**LOC100776864 (NAD(P)-bd_dom domain-containing protein), Glycine max [I1N2I4]**

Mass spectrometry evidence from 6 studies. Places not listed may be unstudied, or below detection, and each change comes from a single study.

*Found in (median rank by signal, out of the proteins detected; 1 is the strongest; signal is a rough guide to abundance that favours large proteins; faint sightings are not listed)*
- alternative protein food; no. 420 of 4300 (1 study)
- radicle; no. 400 of 3100 (1 study)
- seed; no. 820 of 3500 (1 study)
- leaf (Glycine max with Tetranychus urticae); no. 450 of 840 (1 study)
- leaf; no. 980 of 4000 (2 studies, 380 to 1600)
- root; no. 2300 of 5500 (1 study)

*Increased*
- Tetranychus urticae infestation (21 days) vs not infested — leaves of soybean plants (Glycine max) — 2.1-fold (n=3)